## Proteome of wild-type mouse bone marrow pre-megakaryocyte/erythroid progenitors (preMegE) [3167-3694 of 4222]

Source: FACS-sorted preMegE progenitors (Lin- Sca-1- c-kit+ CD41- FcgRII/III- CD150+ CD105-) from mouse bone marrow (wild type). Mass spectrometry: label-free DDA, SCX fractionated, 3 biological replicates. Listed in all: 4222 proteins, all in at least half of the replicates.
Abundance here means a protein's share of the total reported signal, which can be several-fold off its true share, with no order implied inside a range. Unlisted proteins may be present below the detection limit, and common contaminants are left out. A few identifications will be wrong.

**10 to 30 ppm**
gene	name
A430005L14Rik	UPF0688 protein C1orf174 homolog
Abi3	ABI gene family member 3
Acaca	Acetyl-CoA carboxylase 1
Acad8	Isobutyryl-CoA dehydrogenase, mitochondrial
Acadsb	Short/branched chain specific acyl-CoA dehydrogenase, mitochondrial
Actr10	Actin-related protein 10
Actr5	Actin-related protein 5
Adap1	ArfGAP with dual PH domains 1
Adissp	Adipose-secreted signaling protein
Ado	2-aminoethanethiol dioxygenase
Aftph	Aftiphilin
Aga	N(4)-(beta-N-acetylglucosaminyl)-L-asparaginase
Agap2	Arf-GAP with GTPase, ANK repeat and PH domain-containing protein 2
Ahnak	AHNAK nucleoprotein
Akap1	A-kinase anchor protein 1, mitochondrial
Akap9	A-kinase anchor protein 9
Aldh1b1	Aldehyde dehydrogenase X, mitochondrial
Ankrd10	Ankyrin repeat domain-containing protein 10
Ankrd28	Serine/threonine-protein phosphatase 6 regulatory ankyrin repeat subunit A
Anks1a	Ankyrin repeat and SAM domain-containing protein 1A
Arfgap3	ADP-ribosylation factor GTPase-activating protein 3
Arfgef1	Brefeldin A-inhibited guanine nucleotide-exchange protein 1
Arhgap30	Rho GTPase-activating protein 30
Arhgef18	Rho guanine nucleotide exchange factor 18
Arid4b	AT-rich interactive domain-containing protein 4B
Arl14ep	ARL14 effector protein
Arl8b	ADP-ribosylation factor-like protein 8B
Armc8	Armadillo repeat-containing protein 8
Ascc3	Activating signal cointegrator 1 complex subunit 3
Atf7	Cyclic AMP-dependent transcription factor ATF-7
Atl2	Atlastin-2
Atp6v1d	V-type proton ATPase subunit D
Atxn2	Ataxin-2
Bag4	BAG family molecular chaperone regulator 4
Banp	Protein BANP
Bckdha	2-oxoisovalerate dehydrogenase subunit alpha, mitochondrial
Bckdhb	2-oxoisovalerate dehydrogenase subunit beta, mitochondrial
Bckdk	Branched-chain alpha-ketoacid dehydrogenase kinase
Bcor	BCL-6 corepressor
Birc5	Baculoviral IAP repeat-containing protein 5
Brd8	Bromodomain-containing protein 8
Bud23	18S rRNA (guanine-N(7))-methyltransferase
C2cd5	C2 domain-containing protein 5
Camp	Cathelicidin antimicrobial peptide
Capn2	Calpain-2 catalytic subunit
Carnmt1	Carnosine N-methyltransferase
Ccdc134	Coiled-coil domain-containing protein 134
Ccdc25	Coiled-coil domain-containing protein 25
Ccnk	Cyclin-K
Cdc123	Translation initiation factor eIF2 assembly protein
Cdc27	Cell division cycle protein 27 homolog
Cdca7	Cell division cycle-associated protein 7
Cdca8	Borealin
Cdk12	Cyclin-dependent kinase 12
Cdk4	Cyclin-dependent kinase 4
Cdk5rap3	CDK5 regulatory subunit-associated protein 3
Cdt1	DNA replication factor Cdt1
Cep170	Centrosomal protein of 170 kDa
Cert1	Ceramide transfer protein
Chd2	Chromodomain-helicase-DNA-binding protein 2
Chek1	Serine/threonine-protein kinase Chk1
Chek2	Serine/threonine-protein kinase Chk2
Chrac1	Chromatin accessibility complex protein 1
Clcc1	Chloride channel CLIC-like protein 1
Clec2d	C-type lectin domain family 2 member D
Cmc1	COX assembly mitochondrial protein homolog
Cnot11	CCR4-NOT transcription complex subunit 11
Cog5	Conserved oligomeric Golgi complex subunit 5
Coil	Coilin
Col6a1	Collagen alpha-1(VI) chain
Commd10	COMM domain-containing protein 10
Commd6	COMM domain-containing protein 6
Commd8	COMM domain-containing protein 8
Coq5	2-methoxy-6-polyprenyl-1,4-benzoquinol methylase, mitochondrial
Crot	Peroxisomal carnitine O-octanoyltransferase
Cryz	Quinone oxidoreductase
Ctage5	cTAGE family member 5
Ctc1	CST complex subunit CTC1
Cyfip1	Cytoplasmic FMR1-interacting protein 1
Cyp20a1	Cytochrome P450 20A1
Dhrs1	Dehydrogenase/reductase SDR family member 1
Dis3l	DIS3-like exonuclease 1
Dnajb6	DnaJ homolog subfamily B member 6
Dnajc5	DnaJ homolog subfamily C member 5
Dnase2	Deoxyribonuclease-2-alpha
Dph6	Diphthine--ammonia ligase
Dpp7	Dipeptidyl peptidase 2
Dtl	Denticleless protein homolog
E2f4	Transcription factor E2F4
Echdc1	Ethylmalonyl-CoA decarboxylase
Efr3a	Protein EFR3 homolog A
Ehbp1l1	EH domain-binding protein 1-like protein 1
Elf2	ETS-related transcription factor Elf-2
Elp4	Elongator complex protein 4
Emc3	ER membrane protein complex subunit 3
Eml3	Echinoderm microtubule-associated protein-like 3
Emsy	BRCA2-interacting transcriptional repressor EMSY
Endod1	Endonuclease domain-containing 1 protein
Eno3	Beta-enolase
Ercc3	General transcription and DNA repair factor IIH helicase/translocase subunit XPB
Ercc6l	DNA excision repair protein ERCC-6-like
Ero1a	ERO1-like protein alpha
Exoc5	Exocyst complex component 5
Exoc8	Exocyst complex component 8
Faf1	FAS-associated factor 1
Faim	Fas apoptotic inhibitory molecule 1
Fbxl8	F-box/LRR-repeat protein 8
Fbxo22	F-box only protein 22
Fbxo7	F-box only protein 7
Fgd3	FYVE, RhoGEF and PH domain-containing protein 3
Fhip2a	FHF complex subunit HOOK interacting protein 2A
Fhod1	FH1/FH2 domain-containing protein 1
Fiz1	Flt3-interacting zinc finger protein 1
Flot1	Flotillin-1
Foxk1	Forkhead box protein K1
Fyttd1	UAP56-interacting factor
Gba1	Lysosomal acid glucosylceramidase
Gemin2	Gem-associated protein 2
Get4	Golgi to ER traffic protein 4 homolog
Gk/Gk2	Glycerol kinase
Gle1	mRNA export factor GLE1
Gmeb2	Glucocorticoid modulatory element-binding protein 2
Gne	Bifunctional UDP-N-acetylglucosamine 2-epimerase/N-acetylmannosamine kinase
Golgb1	Golgin B1
Golph3	Golgi phosphoprotein 3
Golph3l	Golgi phosphoprotein 3-like
Gorasp2	Golgi reassembly-stacking protein 2
Gpalpp1	GPALPP motifs-containing protein 1
Gpatch1	G patch domain-containing protein 1
Gpatch4	G patch domain-containing protein 4
Gripap1	GRIP1-associated protein 1
Grsf1	G-rich sequence factor 1
Gstt2	Glutathione S-transferase theta-2
Gtf2a2	Transcription initiation factor IIA subunit 2
H6pd	GDH/6PGL endoplasmic bifunctional protein
Haus4	HAUS augmin-like complex subunit 4
Hcfc2	Host cell factor 2
Hdac6	Protein deacetylase HDAC6
Hgh1	Protein HGH1 homolog
Hikeshi	Protein Hikeshi
Hirip3	HIRA-interacting protein 3
Hk3	Hexokinase-3
Hsdl2	Hydroxysteroid dehydrogenase-like protein 2
Hycc1	Hyccin
Iap	IgE-binding protein
Ifrd2	Interferon-related developmental regulator 2
Ikbkg	NF-kappa-B essential modulator
Ino80c	INO80 complex subunit C
Ints14	Integrator complex subunit 14
Isca1	Iron-sulfur cluster assembly 1 homolog, mitochondrial
Itm2b	Integral membrane protein 2B
Jup	Junction plakoglobin
Kat8	Histone acetyltransferase KAT8
Keap1	Kelch-like ECH-associated protein 1
Khdc4	KH homology domain-containing protein 4
Kin	DNA/RNA-binding protein KIN17
Klhdc4	Kelch domain-containing protein 4
Kmt2a	Histone-lysine N-methyltransferase 2A
Kmt5c	Histone-lysine N-methyltransferase KMT5C
Kras	GTPase KRas
Lactb	Serine beta-lactamase-like protein LACTB, mitochondrial
Lcmt1	Leucine carboxyl methyltransferase 1
Lemd3	Inner nuclear membrane protein Man1
Lin7c	Protein lin-7 homolog C
Lpcat3	Lysophospholipid acyltransferase 5
Lrrc8c	Volume-regulated anion channel subunit LRRC8C
Lsm14b	Protein LSM14 homolog B
Ltn1	E3 ubiquitin-protein ligase listerin
Ltv1	Protein LTV1 homolog
Lyrm4	LYR motif-containing protein 4
Lztfl1	Leucine zipper transcription factor-like protein 1
Maea	E3 ubiquitin-protein transferase MAEA
Mafk	Transcription factor MafK
Man2c1	Alpha-mannosidase 2C1
Maoa	Amine oxidase [flavin-containing] A
Map2k2	Dual specificity mitogen-activated protein kinase kinase 2
Map2k6	Dual specificity mitogen-activated protein kinase kinase 6
Map3k20	Mitogen-activated protein kinase kinase kinase 20
Mapkap1	Target of rapamycin complex 2 subunit MAPKAP1
Mapkapk3	MAP kinase-activated protein kinase 3
Max	Protein max
Mbp	Myelin basic protein
Mcee	Methylmalonyl-CoA epimerase, mitochondrial
Mcfd2	Multiple coagulation factor deficiency protein 2 homolog
Mcrip1	Mapk-regulated corepressor-interacting protein 1
Mdp1	Magnesium-dependent phosphatase 1
Med13	Mediator of RNA polymerase II transcription subunit 13
Med15	Mediator of RNA polymerase II transcription subunit 15
Med17	Mediator of RNA polymerase II transcription subunit 17
Med23	Mediator of RNA polymerase II transcription subunit 23
Med4	Mediator of RNA polymerase II transcription subunit 4
Mef2c	Myocyte-specific enhancer factor 2C
Meis2/Meis1	Homeobox protein Meis2
Mettl16	RNA N(6)-adenosine-methyltransferase METTL16
Mff	Mitochondrial fission factor
Micall2	MICAL-like protein 2
Mlh1	DNA mismatch repair protein Mlh1
Mlst8	Target of rapamycin complex subunit LST8
Mms19	MMS19 nucleotide excision repair protein homolog
Mov10	Putative helicase MOV-10
Mpc2	Mitochondrial pyruvate carrier 2
Mrfap1	MORF4 family-associated protein 1
Mrgbp	MRG/MORF4L-binding protein
Mrpl14	Large ribosomal subunit protein uL14m
Mrpl24	Large ribosomal subunit protein uL24m
Mrpl28	Large ribosomal subunit protein bL28m
Mrpl3	Large ribosomal subunit protein uL3m
Mrpl4	Large ribosomal subunit protein uL4m
Mrpl50	Large ribosomal subunit protein mL50
Mrps10	Small ribosomal subunit protein uS10m
Mrps2	Small ribosomal subunit protein uS2m
Mrps26	Small ribosomal subunit protein mS26
Mrps5	Small ribosomal subunit protein uS5m
Mrps6	Small ribosomal subunit protein bS6m
Mtfr1l	Mitochondrial fission regulator 1-like
Mtmr12	Myotubularin-related protein 12
Mtx2	Metaxin-2
Myo1d	Unconventional myosin-Id
Myo1f	Unconventional myosin-If
Myo9b	Unconventional myosin-IXb
Naa30	N-alpha-acetyltransferase 30
Naa35	N-alpha-acetyltransferase 35, NatC auxiliary subunit
Nabp2	SOSS complex subunit B1
Nacc1	Nucleus accumbens-associated protein 1
Ncln	BOS complex subunit NCLN
Nenf	Neudesin
Nfrkb	Nuclear factor related to kappa-B-binding protein
Niban1	Protein Niban 1
Nmd3	60S ribosomal export protein NMD3
Nmnat3	Nicotinamide/nicotinic acid mononucleotide adenylyltransferase 3
Noa1	Nitric oxide-associated protein 1
Noc3l	Nucleolar complex protein 3 homolog
Nom1	Nucleolar MIF4G domain-containing protein 1
Nrde2	Nuclear exosome regulator NRDE2
Nrf1	Nrf1 protein
Nsa2	Ribosome biogenesis protein NSA2 homolog
Nsl1	Kinetochore-associated protein NSL1 homolog
Ntaq1	Protein N-terminal glutamine amidohydrolase
Nubp1	Cytosolic Fe-S cluster assembly factor NUBP1
Nudt16	U8 snoRNA-decapping enzyme
Nudt16l1	Tudor-interacting repair regulator protein
Nudt9	ADP-ribose pyrophosphatase, mitochondrial
Oas1a	2'-5'-oligoadenylate synthase 1A
Oas3	2'-5'-oligoadenylate synthase 3
Orc3	Origin recognition complex subunit 3
Orc4	Origin recognition complex subunit 4
Otud6b	Deubiquitinase OTUD6B
Pam16	Mitochondrial import inner membrane translocase subunit TIM16
Pan3	PAN2-PAN3 deadenylation complex subunit Pan3
Pank1	Pantothenate kinase 1
Paox	Peroxisomal N(1)-acetyl-spermine/spermidine oxidase
Parp3	Protein mono-ADP-ribosyltransferase PARP3
Patz1	POZ (BTB) and AT hook-containing zinc finger 1
Pctp	Phosphatidylcholine transfer protein
Pcyt2	Ethanolamine-phosphate cytidylyltransferase
Pdk1	[Pyruvate dehydrogenase (acetyl-transferring)] kinase isozyme 1, mitochondrial
Pfdn4	Prefoldin subunit 4
Phf10	PHD finger protein 10
Pigk	GPI-anchor transamidase
Pik3c3	Phosphatidylinositol 3-kinase catalytic subunit type 3
Plcb3	1-phosphatidylinositol 4,5-bisphosphate phosphodiesterase beta-3
Plekhf2	Pleckstrin homology domain-containing family F member 2
Plk1	Serine/threonine-protein kinase PLK1
Poglut2	Protein O-glucosyltransferase 2
Pole	DNA polymerase epsilon catalytic subunit A
Pole4	DNA polymerase epsilon subunit 4
Polr3a	DNA-directed RNA polymerase
Polr3b	DNA-directed RNA polymerase III subunit RPC2
Polr3e	DNA-directed RNA polymerase III subunit RPC5
Ppm1f	Protein phosphatase 1F
Ppp1r21	Protein phosphatase 1 regulatory subunit 21
Ppp4c	Serine/threonine-protein phosphatase 4 catalytic subunit
Ppp4r3b	Serine/threonine-protein phosphatase 4 regulatory subunit 3B
Prkcq	Protein kinase C theta type
Prkd2	Serine/threonine-protein kinase D2
Prkdc	DNA-dependent protein kinase catalytic subunit
Prpf18	Pre-mRNA-splicing factor 18
Prpf39	Pre-mRNA-processing factor 39
Prtn3	Myeloblastin
Psmd10	26S proteasome non-ATPase regulatory subunit 10
Psph	Phosphoserine phosphatase
Q9CRC3	UPF0235 protein C15orf40 homolog
Qtrt1	Queuine tRNA-ribosyltransferase catalytic subunit 1
Rab11fip1	Rab11 family-interacting protein 1
Rab35	Ras-related protein Rab-35
Rab5b	Ras-related protein Rab-5B
Rabep2	Rab GTPase-binding effector protein 2
Rabggta	Geranylgeranyl transferase type-2 subunit alpha
Rala	Ras-related protein Ral-A
Ranbp10	Ran-binding protein 10
Ranbp9	Ran-binding protein 9
Rars2	Probable arginine--tRNA ligase, mitochondrial
Rbbp9	Serine hydrolase RBBP9
Rbm33	RNA-binding protein 33
Rbp1	Retinol-binding protein 1
Rcsd1	CapZ-interacting protein
Reep4	Receptor expression-enhancing protein 4
Reep5	Receptor expression-enhancing protein
Rfx1	MHC class II regulatory factor RFX1
Rgs19	Regulator of G-protein signaling 19
Rhot2	Mitochondrial Rho GTPase 2
Riok2	Serine/threonine-protein kinase RIO2
Riox1	Ribosomal oxygenase 1
Rngtt	mRNA-capping enzyme
Rpp38	Ribonuclease P protein subunit p38
Rptor	Regulatory-associated protein of mTOR
Rragc	Ras-related GTP-binding protein C
Rsbn1	Lysine-specific demethylase 9
Rtn4ip1	NAD(P)H oxidoreductase RTN4IP1, mitochondrial
Runx3	Runt-related transcription factor 3
Rwdd1	RWD domain-containing protein 1
Rwdd4	RWD domain-containing protein 4
Rxrb	Retinoic acid receptor RXR-beta
S100a1	Protein S100-A1
Sars2	Serine--tRNA ligase, mitochondrial
Scarb2	Lysosome membrane protein 2
Scfd2	Sec1 family domain-containing protein 2
Scly	Selenocysteine lyase
Sde2	Splicing regulator SDE2
Sec24b	SEC24 homolog B, COPII coat complex component
Sec24d	SEC24 homolog D, COPII coat complex component
Sel1l	Protein sel-1 homolog 1
Senp1	Sentrin-specific protease 1
Setx	Probable helicase senataxin
Sfswap	Splicing factor, suppressor of white-apricot homolog
Sfxn2	Sideroflexin-2
Sgsh	Heparan N-sulfatase
Sh3glb2	Endophilin-B2
Siglec5	Sialic acid-binding Ig-like lectin 5
Sipa1	Signal-induced proliferation-associated protein 1
Sipa1l1	Signal-induced proliferation-associated 1-like protein 1
Sirt1	NAD-dependent protein deacetylase sirtuin-1
Sirt2	NAD-dependent protein deacetylase sirtuin-2
Slc25a10	Mitochondrial dicarboxylate carrier
Smad3	Mothers against decapentaplegic homolog 3
Smad4	Mothers against decapentaplegic homolog 4
Smarcad1	SWI/SNF-related matrix-associated actin-dependent regulator of chromatin subfamily A containing DEAD/H box 1
Smn1	Survival motor neuron protein
Snf8	Vacuolar-sorting protein SNF8
Snx18	Sorting nexin
Spart	Spartin
Spast	Spastin
Spout1	28S rRNA (uridine-N(3))-methyltransferase
Srpk2	SRSF protein kinase 2
Stambp	STAM-binding protein
Stat2	Signal transducer and activator of transcription 2
Stau1	Double-stranded RNA-binding protein Staufen homolog 1
Stn1	CST complex subunit STN1
Strip1	Striatin-interacting protein 1
Stt3b	Dolichyl-diphosphooligosaccharide--protein glycosyltransferase subunit STT3B
Stub1	E3 ubiquitin-protein ligase CHIP
Stx5	Syntaxin-5
Suox	Sulfite oxidase, mitochondrial
Synj1	Synaptojanin-1
Synrg	Synergin gamma
Tab1	TGF-beta-activated kinase 1 and MAP3K7-binding protein 1
Taf5	Transcription initiation factor TFIID subunit 5
Tamm41	Phosphatidate cytidylyltransferase, mitochondrial
Tars3	Threonine--tRNA ligase 2, cytoplasmic
Tax1bp1	Tax1-binding protein 1 homolog
Tbc1d9b	TBC1 domain family member 9B
Tbk1	Serine/threonine-protein kinase TBK1
Tbrg1	Transforming growth factor beta regulator 1
Tbrg4	FAST kinase domain-containing protein 4
Tcf12	Transcription factor 12
Tcf20	Transcription factor 20
Timm21	Mitochondrial import inner membrane translocase subunit Tim21
Tk1	Thymidine kinase, cytosolic
Tmx4	Thioredoxin-related transmembrane protein 4
Tnfaip8	Tumor necrosis factor alpha-induced protein 8
Tnik	Traf2 and NCK-interacting protein kinase
Tns1	Tensin-1
Tom1	Target of Myb1 membrane trafficking protein
Tor1b	Torsin-1B
Tpk1	Thiamine pyrophosphokinase 1
Tprn	Taperin
Trappc3	Trafficking protein particle complex subunit 3
Trim12a	Tripartite motif-containing protein 12A
Trim21	E3 ubiquitin-protein ligase TRIM21
Trim65	E3 ubiquitin-protein ligase TRIM65
Trip13	Pachytene checkpoint protein 2 homolog
Ttc5	Tetratricopeptide repeat protein 5
Ttf2	Transcription termination factor 2
Tubgcp2	Gamma-tubulin complex component 2
Ube2q1	Ubiquitin-conjugating enzyme E2 Q1
Ube3c	Ubiquitin-protein ligase E3C
Ube4a	Ubiquitin conjugation factor E4 A
Ubr2	E3 ubiquitin-protein ligase UBR2
Ubxn6	UBX domain-containing protein 6
Ufl1	E3 UFM1-protein ligase 1
Ugdh	UDP-glucose 6-dehydrogenase
Uimc1	BRCA1-A complex subunit RAP80
Uqcr10	Cytochrome b-c1 complex subunit 9
Uros	Uroporphyrinogen-III synthase
Usp36	Ubiquitin carboxyl-terminal hydrolase 36
Vcam1	Vascular cell adhesion protein 1
Vps13c	Intermembrane lipid transfer protein VPS13C
Vps25	Vacuolar protein-sorting-associated protein 25
Vps26c	Vacuolar protein sorting-associated protein 26C
Vps36	Vacuolar protein-sorting-associated protein 36
Vps50	Syndetin
Wdr11	WD repeat-containing protein 11
Wdr91	WD repeat-containing protein 91
Zbtb8os	Protein archease
Zc3h7b	Zinc finger CCCH type containing 7B
Zfp362	Zinc finger protein 362
Zfp36l2	mRNA decay activator protein ZFP36L2
Zfp384	Zinc finger protein 384
Zfp646	Zinc finger protein 646
Zfp740	Zinc finger protein 740
Zfp84	Zinc finger protein 84
Znf106	Zinc finger protein 106
Znf330	Zinc finger protein 330
Znf346	Zinc finger protein 346
Znf598	E3 ubiquitin-protein ligase ZNF598
Znf800	Zinc finger protein 800

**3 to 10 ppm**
gene	description
Apoo	MICOS complex subunit Mic26
Arap3	Arf-GAP with Rho-GAP domain, ANK repeat and PH domain-containing protein 3
Arf5	ADP-ribosylation factor 5
Armc6	Armadillo repeat-containing protein 6
Bcas3	BCAS3 microtubule associated cell migration factor
Borcs7	BLOC-1-related complex subunit 7
Brf1	Transcription factor IIIB 90 kDa subunit
Brpf1	Peregrin
Cenpc	Centromere protein C
Cenpq	Centromere protein Q
Cep97	Centrosomal protein of 97 kDa
Chmp2b	Charged multivesicular body protein 2b
Ckb	Creatine kinase B-type
Cnot8	CCR4-NOT transcription complex subunit 8
Coq8a	Atypical kinase COQ8A, mitochondrial
Dcp1b	mRNA-decapping enzyme 1B
Ddx19b	RNA helicase
Dennd10	DENN domain-containing protein 10
Dnajc21	DnaJ homolog subfamily C member 21
Dnmt3b	DNA (cytosine-5)-methyltransferase 3B
Dph1	2-(3-amino-3-carboxypropyl)histidine synthase subunit 1
Dph2	2-(3-amino-3-carboxypropyl)histidine synthase subunit 2
Dtd2	D-aminoacyl-tRNA deacylase 2
Ecd	Protein ecdysoneless homolog
Eif4enif1	Eukaryotic translation initiation factor 4E transporter
Emc7	Endoplasmic reticulum membrane protein complex subunit 7
Ep300	Histone acetyltransferase p300
Erlin1	Erlin-1
Exoc6	Exocyst complex component 6
Exog	Nuclease EXOG, mitochondrial
Fam98c	Family with sequence similarity 98, member C
Gemin4	Gem (Nuclear organelle) associated protein 4
Ggct	Gamma-glutamylcyclotransferase
Golm1	Golgi membrane protein 1
Gstk1	Glutathione S-transferase kappa 1
Gtf2h3	General transcription factor IIH subunit 3
Gtf3c5	General transcription factor 3C polypeptide 5
Hccs	Holocytochrome c-type synthase
Hdac3	Histone deacetylase 3
Hira	Protein HIRA
Hook3	Protein Hook homolog 3
Ifih1	Interferon-induced helicase C domain-containing protein 1
Ifit1	Antiviral innate immune response effector IFIT1
Itgb1bp1	Integrin beta-1-binding protein 1
Jmjd1c	Probable JmjC domain-containing histone demethylation protein 2C
Kif22	Kinesin-like protein KIF22
L2hgdh	L-2-hydroxyglutarate dehydrogenase, mitochondrial
Ldah	Lipid droplet-associated hydrolase
Limd2	LIM domain-containing protein 2
Med14	Mediator of RNA polymerase II transcription subunit 14
Med29	Mediator of RNA polymerase II transcription subunit 29
Mindy1	Ubiquitin carboxyl-terminal hydrolase MINDY-1
Mphosph6	M-phase phosphoprotein 6
Mrm1	rRNA methyltransferase 1, mitochondrial
Mrpl2	Large ribosomal subunit protein uL2m
Mrpl20	Large ribosomal subunit protein bL20m
Mrpl44	Large ribosomal subunit protein mL44
Mrps34	Small ribosomal subunit protein mS34
Mtif2	Translation initiation factor IF-2, mitochondrial
Naa11	N-alpha-acetyltransferase 11
Ncoa6	Nuclear receptor coactivator 6
Nfx1	Transcriptional repressor NF-X1
Nop53	Ribosome biogenesis protein NOP53
Nsmce4a	Non-structural maintenance of chromosomes element 4
Nsrp1	Nuclear speckle splicing regulatory protein 1
Ogfod1	Prolyl 3-hydroxylase OGFOD1
Orc2	Origin recognition complex subunit 2
Os9	Protein OS-9
Osbpl2	Oxysterol-binding protein-related protein 2
Padi4	Protein-arginine deiminase type-4
Pan2	PAN2-PAN3 deadenylation complex catalytic subunit Pan2
Papss1	Bifunctional 3'-phosphoadenosine 5'-phosphosulfate synthase 1
Pf4	Platelet factor 4
Pnpo	Pyridoxine-5'-phosphate oxidase
Pon2	Serum paraoxonase/arylesterase 2
Ppp1r2	Protein phosphatase inhibitor 2
Ppt2	Lysosomal thioesterase PPT2
Psmb5	Proteasome subunit beta type-5
Q9D7E4	UPF0449 protein C19orf25 homolog
Rad51ap1	RAD51-associated protein 1
Rbm43	RNA-binding protein 43
Rchy1	RING finger and CHY zinc finger domain-containing protein 1
Rfx5	DNA-binding protein Rfx5
rp9	Retinitis pigmentosa 9 protein homolog
Rufy1	RUN and FYVE domain-containing protein 1
Serpinb6b	NK13
Sgf29	SAGA-associated factor 29
Shc1	SHC-transforming protein 1
Smg7	Nonsense-mediated mRNA decay factor SMG7
Sp2	Transcription factor Sp2
Srgap2	SLIT-ROBO Rho GTPase-activating protein 2
Stat6	Signal transducer and transcription activator 6
Steep1	STING ER exit protein
Sumf2	Inactive C-alpha-formylglycine-generating enzyme 2
Syap1	Synapse-associated protein 1
Synj2bp	Synaptojanin-2-binding protein
Tango6	Transport and Golgi organization protein 6 homolog
Tapt1	Transmembrane anterior posterior transformation protein 1
Tatdn1	Deoxyribonuclease TATDN1
Tfdp1	Transcription factor Dp-1
Thg1l	Probable tRNA(His) guanylyltransferase
Thtpa	Thiamine-triphosphatase
Timm10b	Mitochondrial import inner membrane translocase subunit Tim10 B
Trappc10	Trafficking protein particle complex subunit 10
Ttc7a	Tetratricopeptide repeat protein 7A
Tyw1	S-adenosyl-L-methionine-dependent tRNA 4-demethylwyosine synthase TYW1
Washc1	WASH complex subunit 1
Zbtb1	Zinc finger and BTB domain-containing protein 1
Zbtb33	Transcriptional regulator Kaiso
Zc3hav1l	Zinc finger CCCH-type antiviral protein 1-like
Zfp871	Zinc finger protein 871
Zgpat	Zinc finger CCCH-type with G patch domain-containing protein